A0A0R0KTG9, AB hydrolase-1 domain-containing protein, Glycine max

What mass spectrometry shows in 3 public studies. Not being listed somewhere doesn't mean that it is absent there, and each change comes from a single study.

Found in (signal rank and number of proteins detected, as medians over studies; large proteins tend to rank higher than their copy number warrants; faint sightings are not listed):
  alternative protein food [rank 550 of 4300 (1 study)]
  seed [rank 650 of 3500 (1 study)]
  leaf [rank 4200 of 7200 (1 study)]